Caenorhabditis elegans unc-37 Transcription factor unc-37 [O02482]

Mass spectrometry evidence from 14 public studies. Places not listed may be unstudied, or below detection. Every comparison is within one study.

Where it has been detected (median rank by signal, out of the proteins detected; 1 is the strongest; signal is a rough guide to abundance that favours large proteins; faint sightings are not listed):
embryo | #840 of 1900 (1 study)
whole organism | #2100 of 4500 (5 studies, 1300 to 3100)
whole body | #2900 of 5200 (3 studies, 2600 to 3400)
whole animal | #3000 of 5500 (2 studies, 2900 to 3200)
L4 larva | #3500 of 6000 (1 study)
young adult | #3700 of 5400 (1 study)

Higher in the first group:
whole Caenorhabditis elegans worms; ufd-3 mutant vs wild type: 2.1-fold (n=3)
whole adult Caenorhabditis elegans worms fed E. coli HT115; ncl-1 RNAi vs control RNAi at adult day 2: 1.5-fold (n=5)
whole adult Caenorhabditis elegans worms fed E. coli HT115; adult day 12 vs adult day 2, both control RNAi: 1.9-fold (n=5)

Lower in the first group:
soluble fraction of lysate from non-synchronized hsp-17 deletion Caenorhabditis elegans heated at 37 °C; added Sip1 vs no added chaperone: 1.7-fold (n=4)

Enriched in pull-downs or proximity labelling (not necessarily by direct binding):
antiserum co-immunoprecipitations from lysate of mixed-stage Caenorhabditis elegans worms; Sip1 pull-down vs pre-immune serum control, at 20 °C: 3.1-fold (n=3)
antiserum co-immunoprecipitations from lysate of mixed-stage Caenorhabditis elegans worms; Hsp16.2 pull-down vs pre-immune serum control, at 20 °C: 3-fold (n=3)